## Virotrap interactors of the PRPSAP1 N-terminal proteoform versus full-length PRPSAP1 in human HEK293T cells

PRPSAP1 is a non-catalytic regulatory subunit of the phosphoribosyl pyrophosphate synthetase complex, which makes the PRPP needed for nucleotide synthesis. Baits fused to HIV-1 GAG were packed into virus-like particles released by transfected HEK293T cells, and the particles, carrying the bait's partners, were captured from the medium via a FLAG-tagged envelope protein. The full-length protein is compared with an N-terminal proteoform of the same gene.

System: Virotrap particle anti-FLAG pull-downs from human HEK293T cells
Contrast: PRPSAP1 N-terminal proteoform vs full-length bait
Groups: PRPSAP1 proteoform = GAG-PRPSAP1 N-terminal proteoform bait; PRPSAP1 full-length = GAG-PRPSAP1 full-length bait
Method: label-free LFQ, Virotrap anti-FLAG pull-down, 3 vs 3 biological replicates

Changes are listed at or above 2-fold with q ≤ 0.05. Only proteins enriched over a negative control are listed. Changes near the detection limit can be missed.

Of 499 proteins tested, 3 were higher and 5 lower in “PRPSAP1 proteoform” than in “PRPSAP1 full-length”.

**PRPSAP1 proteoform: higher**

| gene | fold change | consistent replicates | q |
| --- | --- | --- | --- |
| WDR6 | 2.7-fold | 3/3 | 0.008 |
| VCP | 2.3-fold | 3/3 | 0.0009 |
| NSFL1C | 2.1-fold | 3/3 | 0.02 |

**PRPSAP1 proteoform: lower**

| gene name | fold change | consistent replicates | q |
| --- | --- | --- | --- |
| CACYBP | 6.7-fold | 2/2 | 0.0002 |
| DNAJC7 | 4-fold | 3/3 | 0.0002 |
| ST13/ST13P5 | 3.1-fold | 3/3 | 0.0002 |
| HSP90AB1 | 2.3-fold | 3/3 | 0.0007 |
| HSP90AA1 | 2.2-fold | 3/3 | 0.001 |

Chaperone machinery is higher with the full-length bait: calcyclin-binding protein (CACYBP), the co-chaperones DNAJC7 and ST13 (Hip), and both HSP90 isoforms. The proteoform instead carries somewhat more VCP with its cofactor p47 (NSFL1C) and WDR6.